Title: GH06923p (Reps), Drosophila melanogaster

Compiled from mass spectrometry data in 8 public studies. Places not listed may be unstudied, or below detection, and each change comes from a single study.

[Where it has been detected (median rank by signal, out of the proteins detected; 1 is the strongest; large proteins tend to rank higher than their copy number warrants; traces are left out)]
- prepupa; #1500 of 6900 (1 study)
- larva; #1700 of 5000 (1 study)
- male accessory gland; #1000 of 1500 (1 study)
- head; #2300 of 5800 (2 studies)
- testis; #3100 of 5700 (1 study)

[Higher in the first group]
- dissected guts of adult male Drosophila melanogaster; P. entomophila infection (6 h) vs uninfected: 2.1-fold (n=5)
- dissected guts of adult male Drosophila melanogaster; P. entomophila infection (16 h) vs uninfected: 2.5-fold (n=5)
- dissected guts of adult female Drosophila melanogaster; P. entomophila infection (16 h) vs uninfected: 3.6-fold (n=5)

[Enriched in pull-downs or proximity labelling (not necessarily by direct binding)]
- NeutrAvidin pull-downs of biotinylated proteins from fat body of Drosophila melanogaster larvae 6 h after wing imaginal disc ablation; cytosolic V5-TurboID vs lacZ without TurboID: quantified only in cytosolic V5-TurboID (n=3)
- NeutrAvidin pull-downs of biotinylated proteins from fat body of Drosophila melanogaster larvae 0 h after wing imaginal disc ablation; cytosolic V5-TurboID vs lacZ without TurboID: quantified only in cytosolic V5-TurboID (n=3)
- NeutrAvidin pull-downs of biotinylated proteins from fat body of non-ablated Drosophila melanogaster larvae, sampled at the 0 h time point; cytosolic V5-TurboID vs lacZ without TurboID: quantified only in cytosolic V5-TurboID (n=3)
- immunoprecipitates from synaptosome preparations of adult Drosophila melanogaster heads; anti-BRP immunoprecipitation vs IgG control: 7.4-fold (n=4)